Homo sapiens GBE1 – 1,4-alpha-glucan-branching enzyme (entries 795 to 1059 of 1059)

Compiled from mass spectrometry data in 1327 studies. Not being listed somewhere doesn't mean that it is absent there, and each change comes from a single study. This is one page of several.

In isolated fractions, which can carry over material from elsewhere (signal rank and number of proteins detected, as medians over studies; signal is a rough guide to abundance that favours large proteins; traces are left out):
- MHCCLM3 cells, extracellular vesicles  #270 of 1500 (1 study)
- bone marrow mesenchymal stem cells, culture medium  #210 of 870 (1 study)
- C-33 A cells, cytoplasm  #350 of 2300 (1 study)
- stem cells from human exfoliated deciduous teeth, culture medium  #340 of 2100 (1 study)
- retina, RIPA buffer extract  #500 of 4600 (1 study)
- MIA PaCa-2 cells, culture medium  #380 of 2600 (2 studies, 320 to 440)
- U937 cells, culture medium  #360 of 2100 (1 study)
- dental pulp stem cells, culture medium  #380 of 2300 (1 study)
- primary hepatocytes, culture medium  #240 of 870 (1 study)
- SU-DHL-5 cells, chromatin  #490 of 3400 (1 study)
- brain microvascular endothelial cells, extracellular vesicles  #330 of 1500 (1 study)
- SW480 cells, culture medium  #610 of 5100 (1 study)
- foreskin fibroblasts, cytoplasm  #680 of 5900 (1 study)
- KG-1a cells, SMA-resistant membranes  #460 of 2700 (1 study)
- liver, RIPA-soluble fraction  #420 of 2200 (1 study)
- IMR-90 cells, soluble fraction  #750 of 7100 (1 study)
- RKO cells, culture medium  #430 of 2200 (1 study)
- pancreatic ductal adenocarcinoma cells, secretome  #530 of 3100 (1 study)
- glioblastoma cells, culture medium  #460 of 2300 (2 studies, 250 to 680)
- LS1034 cells, culture medium  #760 of 5700 (1 study)
- HBEC34-KT cells, culture medium  #710 of 5000 (1 study)
- fibroblasts, culture medium  #460 of 1700 (1 study)
- MDA-MB-231 cells, extracellular vesicles  #530 of 2100 (1 study)
- mesenchymal stromal cells, extracellular vesicles  #550 of 2200 (1 study)
- bone marrow mesenchymal stromal cells, culture medium  #530 of 1900 (1 study)
- PC-3 cells, extracellular vesicles  #730 of 3600 (1 study)
- THP-1 cells, culture medium  #550 of 2000 (1 study)
- cerebral cortex, sarkosyl-insoluble fraction  #540 of 1800 (1 study)
- BV-173 cells, cell surface  #650 of 2500 (1 study)
- HCT116 cells, cytoplasm  #700 of 2700 (1 study)
- spinal cord, synaptoneurosomes  #1000 of 5500 (1 study)
- cancer-associated fibroblasts, culture medium  #890 of 4100 (1 study)
- blood plasma, depleted of abundant proteins  #710 of 2600 (2 studies, 580 to 840)
- hippocampus, lysis buffer extract  #930 of 4300 (1 study)
- liver, microsomes  #900 of 3800 (1 study)
- liver, low-speed pellet  #880 of 3600 (1 study)
- HNSCC cell lines, culture medium  #800 of 3000 (1 study)
- ASC52telo cells, extracellular vesicles  #940 of 3700 (1 study)
- nasal epithelial cells, mucus  #970 of 4000 (1 study)
- lung cancer cell lines, culture medium  #1000 of 4100 (1 study)
- cerebral cortex, microvessels  #1200 of 6100 (1 study)
- bronchial epithelial cells, mucus  #990 of 4000 (1 study)
- hippocampus, RIPA buffer extract  #1100 of 4200 (1 study)
- BLaER1 cells, chromatin  #1200 of 4800 (1 study)
- LNCaP cells, extracellular vesicles  #1100 of 3800 (1 study)
- pancreatic cancer cell lines, culture medium  #1200 of 4100 (1 study)
- angular gyrus, sarkosyl-insoluble fraction  #1600 of 7500 (1 study)

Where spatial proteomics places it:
- cytosol  U2OS cells, NCI-H1975 cells, Flp-In 293 cells, HFFF2 cells, HEK293 cells, SGBS adipocytes, SGBS preadipocytes, THP-1 cells, iNeurons, iPSC-CMs, CFBE41o- cells, A549 cells

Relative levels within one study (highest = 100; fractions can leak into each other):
- thyroid cancer cells 100, pleura cancer cell lines 93, kidney cancer cell lines 70, central nervous system cancer cell lines 42, down to bone cancer cell lines 11
- BT-549 cells 100, HCC1569 cells 85, HCC1937 cells 72, MCF7 cells 67, down to HCC1187 cells 43
- HCC1143 cells 100, BT-20 cells 75, HCC38 cells 75, CAL-51 cells 67, down to T47D cells 52
- MDA-MB-231 cells 100, BT-549 cells 75, HCC2157 cells 60, MDA-MB-453 cells 57, down to HCC1599 cells 41
- hepatocytes 100, hepatic stellate cells 57, liver sinusoidal endothelial cells 28, Kupffer cells 11
- foreskin fibroblasts 100, embryoid bodies 17, induced pluripotent stem cells 15
- RKO cells 100, induced pluripotent stem cells 35, HT-29 cells 25
- foreskin fibroblasts 100, embryoid bodies 42, embryonic stem cells 30
- foreskin fibroblasts 100, embryoid bodies 27, embryonic stem cells 24
- ECRF24 cells 100, A-498 cells 72, Caki-2 cells 58, ACHN cells 36, down to Caki-1 cells 34
- BV-173 cells cell surface 100, BEL-1 cells cell surface 90, TOM-1 cells cell surface 36, SEM cells cell surface 31, down to EBV B lymphoblastoid cells cell surface 10
- MOLM-13 cells 100, NB4 cells 75, Kasumi-1 cells 68, THP-1 cells 67, down to HL-60 cells 8
- SK-MEL-1 cells 100, RPMI-7951 cells 83, A375 cells 53, SK-MEL-3 cells 29, down to SH-4 cells 19
- NALM-6 cells 100, NALL-1 cells 96, Kasumi-9 cells 94, LC4-1 cells 93, down to TANOUE cells 30
- TT cells 100, COR-L24 cells 67, SU.86.86 cells 56, KYSE-270 cells 19
- foreskin fibroblasts 100, 2102Ep cells 11, embryonic stem cells 3
- HUVEC 100, iPSC-derived endothelial cells 27, induced pluripotent stem cells 2
- fractions of trophectoderm stem cells: extracellular vesicles 100, whole 39
- SK-N-AS cells 100, Jurkat cells 60, CAL-33 cells 32, HEK293T cells 29
- adipocytes 100, white adipose tissue 54, stromal vascular fraction 23
- RPE1 cells 100, U2OS cells 42, HCT116 cells 24, HEK293T cells 19
- SNU-387 cells 100, HuH-1 cells 87, PLC/PRF/5 cells 57, HepG2 cells 27, down to SNU-182 cells 2
- LPS141 cells 100, NCI-H1975 cells 96, SK-MEL-147 cells 88, NCI-H2030 cells 77, down to K562 cells 19
- AsPC-1 cells 100, Panc 10.05 cells 47, MIA PaCa-2 cells 46, SW1990 cells 40, down to PANC-1 cells 23
- SNU-387 cells 100, HuH-1 cells 88, PLC/PRF/5 cells 57, HepG2 cells 28, down to SNU-182 cells 2
- NCI-H1975 cells culture medium 100, NCI-H23 cells culture medium 53, NCI-H1437 cells culture medium 50
- NLF cells 100, NBL-S cells 83, SH-SY5Y cells 46
- GIN28 cells membranes 100, GIN31 cells membranes 87, astrocytes membranes 69, GIN8 cells membranes 40
- pancreatic stellate cells 100, PANC-1 and stellate cell co-culture 47, PANC-1 cells 25
- pancreatic stellate cells 100, PANC-1 and stellate cell co-culture 38, PANC-1 cells 18
- A2780 cells 100, ES-2 cells 98, KURAMOCHI cells 89, SK-OV-3 cells 85, down to IGROV1 cells 28
- fractions of neural stem cells: cytosol 100, whole 82, nucleus 21
- NOMO-1 cells 100, MOLM-16 cells 35, K562 cells 11
- MDA-MB-231 cells 100, MCF10A cells 42, BT-549 cells 38
- fractions of HEK293T cells: whole 100, microsomes 70, REEP5-positive ER membrane vesicles 42
- fractions of HEK293T cells: whole 100, microsomes 53, SEC61b-positive ER membrane vesicles 20

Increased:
- PeS-9 (4 µM, 48 h) vs DMSO vehicle, in human 22Rv1 prostate cancer cells: 1.6x (n=3)
- riboflavin-deficient vs 1 µM riboflavin medium, 144 h, in human A375 melanoma cells: 1.5x (n=5)
- doxycycline-induced EWSR1-FLI1 knockdown vs untreated, in human A673 Ewing sarcoma cells with doxycycline-inducible EWSR1-FLI1 shRNA: 2.5x (n=3)
- 7 days storage vs immediate processing, citrate tube, in large extracellular vesicles isolated from blood plasma of healthy adults: 11x (n=3)
- anoxia vs 20% oxygen, in cultured human bone marrow mesenchymal stem cells: 2.5x (n=3)
- ischemia vs 20% oxygen, in cultured human bone marrow mesenchymal stem cells: 2.3x (n=3)
- 3D culture vs 2D culture, in human C3A hepatocellular carcinoma cells: 2.7x (n=3)
- SARS-CoV-2 infection (24 h) vs mock, in human Calu-3 cells: 1.8x (n=3)
- day 25 vs day 0 of differentiation, in human cerebral organoids derived from stem cells: 1.5x (n=4)
- day 43 vs day 0 of differentiation, in human cerebral organoids derived from stem cells: 1.8x (n=4)
- day 70 vs day 0 of differentiation, in human cerebral organoids derived from stem cells: 1.8x (n=4)
- day 120 vs day 0 of differentiation, in human cerebral organoids derived from stem cells: 1.8x (n=4)
- differentiated cells vs stem cells, in differentiated epithelial cells of human colon organoids grown in vitro vs stem cells of human colon organoids grown in vitro: 1.6x (n=3)
- covalent PIN1 inhibitor CL41 vs DMSO, in cultured human cells: 1.4x (n=2)
- rosiglitazone vs solvent control, in adipocytes differentiated in culture from stromal vascular fraction cells of human subcutaneous adipose tissue: 3.4x (n=7)
- embryoid body differentiation vs undifferentiated stem cells, in embryoid bodies differentiated from human H9 embryonic stem cells vs human H9 embryonic stem cells: 1.4x (n=3)
- doxycycline-induced EWSR1-FLI1 knockdown vs untreated, in human EW-1 Ewing sarcoma cells with doxycycline-inducible EWSR1-FLI1 shRNA: 1.6x (n=3)
- doxycycline-induced EWSR1-FLI1 knockdown vs untreated, in human EW-7 Ewing sarcoma cells with doxycycline-inducible EWSR1-FLI1 shRNA: 1.7x (n=3)
- YRDC knockdown vs control knockdown, both in high threonine medium, in human GSC456 glioblastoma stem cells: 1.4x (n=4)
- chloroquine vs untreated, in human Hap1 cells: 1.4x (n=2)
- gefitinib-resistant HCC827/GR vs parental HCC827, in human HCC827 lung adenocarcinoma cells: 3.2x (n=3)
- CSC-enriched spheroids in serum-free 3D culture vs adherent parental cells in serum-containing medium, in human HCT116 colorectal cancer cells: 2.5x (n=3)
- ATP5MG-tFT expression vs no fusion protein, in human HEK293 Flp-In T-REx cells: quantified only in ATP5MG-tFT (n=4)
- COX6B1 knockout vs wild type, in human HEK293 cells: 1.7x (n=3)
- ATP5F1B knockout vs wild type, in human HEK293 cells: 1.9x (n=3)
- hypoxia (1% O2, 1 week) vs normoxia (21% O2), in human HEK293 wild-type cells: 1.6x (n=3)
- chronic heat stress 39 °C for 4 days vs 37 °C, Hsp90α knockout, in human HEK293T cells: 1.7x (n=3)
- chronic heat stress 39 °C for 1 day vs 37 °C, Hsp90β knockout, in human HEK293T cells: 1.5x (n=3)
- MG132 vs DMSO in cysteine-free medium, in human HEK293T cells: 1.6x (n=4)
- 14 days on 2D polystyrene vs day 0, in CD34-positive hematopoietic stem cells from mobilized peripheral blood of healthy donors, expanded in vitro: 1.9x (n=4)
- 14 days on 3D PDMS scaffolds vs day 0, in CD34-positive hematopoietic stem cells from mobilized peripheral blood of healthy donors, expanded in vitro: 1.8x (n=4)
- 10 µM tebufenpyrad (24 h) vs DMSO solvent control, in culture medium of differentiated human HepaRG cells: 2.6x (n=3)
- HNF4A DNA-binding domain deletion vs wild type, at day 16, in immature hepatocytes (day 16 of differentiation) derived from human embryonic stem cells: 1.8x (n=4)
- DFX (iron chelator) treatment vs untreated, in human HepG2 cells: 1.4x (n=3)
- miR-940 overexpression vs control pre-miR transfection, in human HT-1080 fibrosarcoma cells: 1.6x (n=4)
- PHD2 and GSTP1 double knockout vs control, in human HT29 colorectal cancer cells: 2.4x (n=3)
- ionizing radiation-induced senescence vs proliferating cells, in human hTERT RPE-1 retinal pigment epithelial cells: 1.7x (n=4)
- day 7 vs day 0 of differentiation, in human imBMEP-A immortalized bone marrow erythroid progenitor cells: 1.6x (n=8)
- replicative senescent vs proliferative, both ATP-supplemented, in NP-40-insoluble fraction of human IMR90 lung fibroblasts: 1.5x (n=4)
- Inflachromene (5 days) vs untreated, in proliferative early-passage human IMR90 lung fibroblasts: 3x (n=3)
- serum starvation (0.01% FBS, 1 day) vs complete medium, in proliferative early-passage human IMR90 lung fibroblasts: 1.5x (n=3)
- replicative senescence vs proliferative, in human IMR90 lung fibroblasts: 1.5x (n=4)
- induced hepatocytes vs iPSCs, both control, in induced hepatocytes differentiated from human iPSCs in culture vs human induced pluripotent stem cells: quantified only in iHep control (n=5)
- Ngn2-induced neurons (18 days) vs hiPSCs, in human hiPSC-derived Ngn2-induced neurons vs human hiPSCs: 3x (n=2)
- day 1 vs day 0 of neuronal differentiation, in H9 human embryonic stem cells differentiating into induced neurons by NGN2 induction: 1.5x (n=2)
- day 2 vs day 0 of neuronal differentiation, in H9 human embryonic stem cells differentiating into induced neurons by NGN2 induction: 1.7x (n=2)
- day 4 vs day 0 of neuronal differentiation, in H9 human embryonic stem cells differentiating into induced neurons by NGN2 induction: 2.4x (n=2)
- day 6 vs day 0 of neuronal differentiation, in H9 human embryonic stem cells differentiating into induced neurons by NGN2 induction: 2.3x (n=2); this study has 3 more such comparisons
- day 7 of neuronal induction vs undifferentiated iPSCs, in human iPSC-derived cells carrying doxycycline-inducible NGN2, cultured feeder-free: 2.8x (n=3)
- day 14 of neuronal induction vs undifferentiated iPSCs, in human iPSC-derived cells carrying doxycycline-inducible NGN2, cultured feeder-free: 2.8x (n=3)
- day 60 vs day 5 of maturation, wild type, in human iPSC-derived cardiomyocytes: 11x (n=3)
- day 60 vs day 5 of maturation, cTnC D65A mutant, in human iPSC-derived cardiomyocytes: 5.2x (n=3)
- iPSC-derived endothelial cells (day 21) vs undifferentiated iPSCs, in human iPSC-derived endothelial cells vs human induced pluripotent stem cells: 10x (n=3)
- day 17 of differentiation vs day 0, in human induced pluripotent stem cells differentiated into keratinocytes in culture: 3x (n=5)
- day 3 of neuronal differentiation vs undifferentiated iPSCs, in human KOLF2.1J iPSCs differentiated into neurons in culture: 1.6x (n=5)
- day 7 of neuronal differentiation vs undifferentiated iPSCs, in human KOLF2.1J iPSCs differentiated into neurons in culture: 2x (n=5)
- day 28 of neuronal differentiation vs undifferentiated iPSCs, in human KOLF2.1J iPSCs differentiated into neurons in culture: 1.9x (n=5)
- day 3 vs day 0 of doxycycline-induced NGN3 differentiation, in human NGN3-inducible iPSC-derived neurons (NGN3m line) differentiated in culture: 2.2x (n=3)
- chronic BRAF-inhibitor resistant vs parental, both DMSO-treated, in human K029A melanoma cells: 1.7x (n=3)
- PMA vs untreated, in SNORD127-inactivated cells, in human K562 cells with SNORD127 gene inactivated: 1.6x (n=3)
- PMA vs untreated, in SNORD98-inactivated cells, in human K562 cells with SNORD98 gene inactivated: 1.5x (n=4)
- PMA vs untreated, in SNORD91A-inactivated cells, in human K562 cells with SNORD91A gene inactivated: 1.7x (n=4)
- 10 nM R1881 vs ethanol vehicle, in human LNCaP cells grown in charcoal-stripped serum medium: 1.8x (n=3)
- day 15 of differentiation vs day 0, wild type, in human LUHMES cells differentiated towards neurons in culture: 4.4x (n=3)
- long-term estrogen-deprived (LTED) cells in their own estrogen-free medium vs parental cells in normal medium, in human MCF7 breast cancer cells: 1.5x (n=3)
- long-term estrogen deprivation vs parental regular medium, in human MCF7 breast cancer cells: 1.5x (n=3)
- palbociclib (7 days) vs DMSO, in serum-free culture medium of human MDA-MB-231 breast cancer cells: 1.3x (n=3)
- Melbourne Medium vs conventional DMEM, both in 2D culture, in human MDA-MB-231 breast cancer cells: 1.8x (n=4)
- MDA-MB-231 triple-negative breast cancer cells vs non-tumorigenic MCF-10A cells, in human MDA-MB-231 breast cancer cells vs human MCF-10A breast epithelial cells: 2.4x (n=9)
- CPYPP (10 µM, 24 h) vs untreated, in human MDA-MB-435 cells: 1.6x (n=2)
- M2c (M-CSF, then IL-10) vs M1 (GM-CSF, then LPS and IFN-γ), in primary human monocyte-derived macrophages differentiated in vitro from blood CD14+ monocytes: 2.5x (n=4)
- CAF-induced MDSC vs immature dendritic cells, in monocyte-derived myeloid cells from healthy human blood donors: 1.6x (n=3)
- day 21 neural stem cells vs day 0 iPSCs, in 3D neural stem cell spheroids derived from human SBAD2 iPSCs by neural induction vs human SBAD2 induced pluripotent stem cells: 1.7x (n=5)
- HPV8-E7 wild type vs empty vector, in culture supernatant of human N/TERT keratinocytes grown on fibronectin: quantified only in HPV8-E7 wt (n=6)
- DOT1L inhibitor plus EZH2 inhibitor vs DMSO, in human OCI-Ly18 diffuse large B cell lymphoma cells: 1.9x (n=4)
- DOT1L inhibitor vs DMSO, in human OCI-Ly8 diffuse large B cell lymphoma cells: 2x (n=4)
- DOT1L inhibitor plus EZH2 inhibitor vs DMSO, in human OCI-Ly8 diffuse large B cell lymphoma cells: 2.2x (n=4)
- radioresistant OE33R vs parental radiosensitive OE33P, in human OE33 oesophageal adenocarcinoma cells: 1.5x (n=4)
- RMC-7977 (168 h) vs DMSO, in human PANC-1 pancreatic cancer cells: 1.8x (n=3)
- PC3 prostate cancer cells vs benign RWPE-1 cells, both in MEM, in human PC3 prostate cancer cells vs human RWPE-1 benign prostate epithelial cells: 2.3x (n=3)
- STAU1 knockdown vs control, in human RD embryonal rhabdomyosarcoma cells: 2.2x (n=3)
- doxycycline-induced EWSR1-FLI1 knockdown vs untreated, in human RD-ES Ewing sarcoma cells with doxycycline-inducible EWSR1-FLI1 shRNA: 2x (n=3)
- day 8 vs day 0 of neuronal induction, 2D culture, in human ReNcell neural stem cells differentiated into neurons: 1.5x (n=2)
- palbociclib alone (enlarged) vs palbociclib plus Torin1 for 6 days, in human RPE1 cells arrested in G1 with palbociclib: 1.3x (n=3)
- FT671 vs DMSO, undifferentiated, in human SH-SY5Y neuroblastoma cells: 1.6x (n=3)
- 3D culture vs 2D culture, in human SK-HEP-1 hepatocellular carcinoma cells: 1.8x (n=4)
- 4 days vs 0 min of differentiation, in human pluripotent stem cells differentiating into cerebral organoids: 1.4x (n=4)
- 8 days vs 0 min of differentiation, in human pluripotent stem cells differentiating into cerebral organoids: 1.6x (n=4)
- hypoxia vs normoxia, both at pH 7.4, in human SW1222 colorectal cancer cells: 4x (n=3)
- hypoxia vs normoxia, both at pH 6.4, in human SW1222 colorectal cancer cells: 2.4x (n=3)
- TNF plus cycloheximide (24 h) vs before treatment, in culture supernatant of human THP-1 cells: 1.6x (n=4)
- reconditioning with whole blood vs decellularized, in tissue-engineered human veins: 1.5x (n=15)

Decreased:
- term vs second trimester gestation, in extracellular vesicles isolated from human amniotic fluid: 2.1x (n=6)
- adipogenic differentiation (14 days) vs undifferentiated, in human bone marrow-derived mesenchymal stromal cells expanded in culture: 1.8x (n=5)
- bone marrow (immature) reticulocytes vs circulating reticulocytes, in human bone marrow reticulocytes vs human circulating reticulocytes isolated from peripheral blood: 1.5x (n=4)
- c9+FTLD-TDP vs healthy control, in brain tissue from human donors: 3.1x (n=10)
- triple-negative breast tumor vs matched adjacent non-tumor tissue, in surgically resected breast tissue from patients with triple-negative breast cancer: 1.6x (n=9)
- interferon gamma (600 ng/ml, 48 h) vs DMSO vehicle control, in colorectal cancer patient-derived organoid cells expanded in culture: 1.6x (n=3)
- invasive carcinoma vs FOXJ1-negative epithelium, in laser-microdissected epithelial cells from human fallopian tube lesions and high-grade serous carcinoma: 1.8x (n=6)
- BRG1 knockout after 8 months vs early time point, in human HCT116 colorectal cancer cells: 1.3x (n=2)
- MG132 (from 2 h after infection) vs no MG132, in vaccinia virus infection at 12 h, in human HFFF-TERT fibroblasts: 1.4x (n=3)
- narciclasine (24 h) vs DMSO, in human HMC3 microglial cells: 1.6x (n=3)
- iPSC 201B7 vs parental dermal fibroblasts, in human induced pluripotent stem cells 201B7 vs human dermal fibroblasts HDF1388 in culture: 17x (n=3)
- aneurysm tissue without thrombus vs control aorta, in infrarenal abdominal aorta tissue from human adults: 3.5x (n=5)
- day 5 vs day 3 of doxycycline-induced NGN3 differentiation, in human NGN3-inducible iPSC-derived neurons (NGN3m line) differentiated in culture: 1.8x (n=3)
- day 7 of differentiation vs day 0 iPSCs, in human Ff-I01 iPSCs differentiated into hepatocyte-like cells in 2D culture: 1.4x (n=3)
- day 13 of differentiation vs day 0 iPSCs, in human Ff-I01 iPSCs differentiated into hepatocyte-like cells in 2D culture: 1.4x (n=3)
- day 17 of differentiation vs day 0 iPSCs, in human Ff-I01 iPSCs differentiated into hepatocyte-like cells in 2D culture: 1.8x (n=2)
- hepatocellular carcinoma tumor vs adjacent non-tumor tissue, in liver tissue from patients with hepatocellular carcinoma: 3.5x (n=124)
- hepatocellular carcinoma tumor vs matched adjacent non-tumor tissue, in liver tissue of hepatocellular carcinoma patients: 3.4x (n=8)
- lymphocyte-rich hepatocellular carcinoma vs adjacent normal tissue, in formalin-fixed paraffin-embedded liver tissue from patients with hepatocellular carcinoma: 2.9x (n=13)
- hepatocellular carcinoma tumor vs adjacent non-tumorous liver, in immune cell-depleted cell pellets (tumor, hepatocyte and stromal cells) from liver tissue of patients with hepatocellular carcinoma: 2.5x (n=29)
- severe alcohol-related hepatitis vs healthy liver, in RIPA-soluble protein fraction of human liver tissue: 2.6x (n=11)
- apalutamide-resistant vs parental, in human LNCaP prostate cancer cells grown as 3D organoids in matrix: 1.8x (n=4)
- M1 polarization (LPS + IFN-gamma) vs M2 polarization (IL-4 + IL-13), in in vitro polarized macrophages derived from blood monocytes of healthy donors: 1.8x (n=3)
- day 10 vs day 1 of differentiation, with IGF1, in primary human myotubes differentiated in culture from skeletal muscle myoblasts in serum-free medium: 1.6x (n=4)
- KANSL2 overexpression vs empty-vector control, in human NCI-H929 multiple myeloma cells: 1.3x (n=4)
- 500 nM brequinar (7 days) vs DMSO, in human PaTu-8902 pancreatic cancer cells: 1.5x (n=3)
- CTCF degradation by IAA (48 h) vs untreated, in human SEM B-cell acute lymphoblastic leukemia cells carrying an auxin-inducible degron on CTCF: 1.4x (n=3)
- retinoic acid (7 days) vs vehicle, in human SH-SY5Y neuroblastoma cells: 1.8x (n=3)
- APBD vs healthy control, untreated, after 48 h starvation, in cultured human skin fibroblasts: 5.8x (n=3)
- APBD vs healthy control, untreated, after starvation and glucose replenishment, in cultured human skin fibroblasts: 4.4x (n=3)
- MZ1-resistant vs parental, in human SUM159 breast cancer cells: 1.8x (n=4)
- acidic pH 6.4 vs pH 7.4, both in hypoxia, in human SW1222 colorectal cancer cells: 1.6x (n=3)
- PMA-differentiated M0 macrophages vs undifferentiated THP-1 monocytes, in PMA-differentiated human THP-1 macrophages vs human THP-1 cells: 1.6x (n=3)
- cMyc transformation vs hTERT/SV40 immortalized cells, in human TIG-3 diploid fibroblast lines: 2.2x (n=4)
- etoposide-resistant WERI-ETOR vs parental WERI-RB1, in human WERI-RB1 retinoblastoma cells: 3.1x (n=5)

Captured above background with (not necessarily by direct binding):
- PLIN1-APEX2 labeling vs negative control without H2O2, both with forskolin, in neutravidin pull-downs of biotinylated proteins from human adipocytes differentiated in culture from adipose-derived progenitor cells: 56x (n=3)
- CLN3-HA pull-down under starvation vs control pull-down, in anti-HA immunoprecipitates from human ARPE19 cells with doxycycline-inducible CLN3-HA: 2.5x (n=3)
- nanoparticle set B enrichment vs no nanoparticles, in human cerebrospinal fluid peptides in the flow-through of mixed-mode anion exchange glycopeptide enrichment: 3.7x (n=2)
- GSE1-V5 pull-down vs untagged control pull-down, both etoposide-treated, in anti-V5 pull-downs from human HAP1 cells: 2.2x (n=3)
- APEX2-ULK1 vs APEX2 alone, both with FIP200 siRNA, in APEX2 proximity-labelling streptavidin pull-downs from human HEK293 Flp-In T-REx cells: 2.5x (n=3)
- split TurboID tau repeat domain proximity labeling vs mock transfection, in streptavidin pull-downs of biotinylated proteins from human HEK293T cells: quantified only in split TurboID TauRD (n=6)
- Flag-YTHDC1 pull-down vs empty vector pull-down, in anti-FLAG pull-downs from human HEK293T cells: 9x (n=3)
- endocytosed biotinylated capture vs control capture, hypoxia, in streptavidin pull-downs from patient-derived glioblastoma culture U3047MG: 6.4x (n=3)
- endocytosed biotinylated capture vs control capture, hypoxia, in streptavidin pull-downs from patient-derived glioblastoma culture U3017MG: 4.1x (n=3)
- double-stranded ISD vs single-stranded ISD DNA, in nucleic acid affinity pull-downs from lysates of human THP-1 cells: 3.3x (n=3)

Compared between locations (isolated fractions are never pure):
- embryonal carcinoma cells vs foreskin fibroblasts, in Homo sapiens: 6x lower (n=3)
- primary adipocytes vs stromal vascular fraction, in Homo sapiens: 4.4x higher (n=7)
- blood outgrowth endothelial cells vs umbilical vein endothelial cells, both untreated, in Homo sapiens: 1.7x higher (n=3)
- CAF secretome vs colorectal cancer cell secretome, in Homo sapiens culture medium: 1.5x higher (n=9)
- cancer-associated fibroblasts vs cancer cell lines, in Homo sapiens: 3.5x higher (n=3)
- nucleus vs cytosol, resting cells, in Homo sapiens CD4+ T cells: 3.2x lower (n=3)
- membrane/organelle fraction vs cytosol, resting cells, in Homo sapiens CD4+ T cells: 2.9x lower (n=3)
- isolated cerebral vessels vs bulk cortical tissue, in cortical brain tissue of healthy adult humans: 2.3x lower (n=4)
- cultured fibroblasts vs cultured keratinocytes, in Homo sapiens: 13x higher (n=5)
- supermeres vs extracellular vesicle pellet, 2D culture, in conditioned medium of human DiFi colorectal cancer cells: quantified only in Supermere 2D (n=3)
- supermeres vs extracellular vesicle pellet, 3D culture, in conditioned medium of human DiFi colorectal cancer cells: quantified only in Supermere 3D (n=3)
- embryonic stem cells vs foreskin fibroblasts, in Homo sapiens: 35x lower (n=3)
- FOXJ1-positive vs FOXJ1-negative epithelium, in laser-microdissected epithelial cells from human fallopian tube lesions and high-grade serous carcinoma: 1.6x higher (n=25)
- fibroblastic foci vs IPF alveoli, in laser-capture microdissected formalin-fixed lung tissue from humans: 2.9x higher (n=12)
- fibroblasts vs iPSCs, in Homo sapiens: 5.7x higher (n=3)
- foreskin fibroblasts vs H9 embryonic stem cells, in Homo sapiens: 3.3x higher (n=3)
- foreskin fibroblasts vs HS980 embryonic stem cells, in Homo sapiens: 4.1x higher (n=3)
- nuclear vs cytoplasmic fraction, mock-infected, in Homo sapiens foreskin fibroblasts: 5.2x lower (n=3)
- immortalized HCMEC/D3 cells vs primary HBMVEC, in Homo sapiens: 1.9x lower (n=3)
- microsomes vs cell lysate, in human HEK293T cells expressing cleavable epitope-tagged REEP5: 1.4x lower (n=3)
- microsomes vs cell lysate, in human HEK293T cells expressing cleavable epitope-tagged SEC61b: 1.9x lower (n=3)
- HepG2 cells vs PH5CH hepatocytes, in Homo sapiens: 2.6x higher (n=3)
- HLE cells vs PH5CH hepatocytes, in Homo sapiens: 1.6x higher (n=3)
- HT-29 cells vs iPSCs, in Homo sapiens: 1.4x lower (n=3)
- HUVECs vs iPSCs, in Homo sapiens: 29x higher (n=3)
- KURAMOCHI vs OVSAHO cells, in Homo sapiens: 2x higher (n=6)
- KURAMOCHI vs NIHOVCAR3 cells, in Homo sapiens: 2.5x higher (n=6)
- liver sinusoidal endothelial cells vs hepatocytes, in Homo sapiens: 3x lower (n=3)
- low-density vs normal-density neutrophils, both after surgery, in Homo sapiens: 2.7x lower (n=4)
- nucleus vs whole cell input, in human neural stem cells: 3.7x lower (n=4)
- nucleus vs cytosol, in human neural stem cells: 4.7x lower (n=4)
- hSYN1::dTomato+ neurons vs SOX2::EGFP+ progenitors at day 90, in Homo sapiens: 2x lower (n=3)
- hSYN1::dTomato+ neurons vs SOX2::EGFP+ progenitors at day 120, in Homo sapiens: 1.7x lower (n=3)
- stroma vs tumor epithelium, in Homo sapiens: 1.5x higher (n=15)
- PC3 vs 22RV1 cells, both vehicle controls in full medium, in Homo sapiens: 6.4x higher (n=2)
- RKO cells vs iPSCs, in Homo sapiens: 2.8x higher (n=3)
- skull vs pelvis, in Homo sapiens: 1.8x lower (n=15)
- extracellular vesicles vs whole cell lysate, in Homo sapiens trophectoderm stem cells: 2.4x higher (n=6)
- whole adipose tissue vs stromal vascular fraction, in Homo sapiens: 2.5x higher (n=7)

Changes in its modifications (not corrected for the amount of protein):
- T6 phosphorylation (Q04446): 10% serum (10 min) vs untreated, in human cardiac myocytes (HCM) in culture: 2x higher (n=4)
- T6 phosphorylation (Q04446): SCF (8 min) vs untreated, in human skin-derived mast cells cultured from skin: 3x higher (n=3)
- T6 phosphorylation (Q04446): SCF (30 min) vs untreated, in human skin-derived mast cells cultured from skin: 6.3x higher (n=3)
- T6 phosphorylation (Q04446): SCF (8 min) vs untreated, in human skin-derived mast cells cultured from foreskin tissue: 7.7x higher (n=3)
- T6 phosphorylation (Q04446): SCF (30 min) vs untreated, in human skin-derived mast cells cultured from foreskin tissue: 6.3x higher (n=3)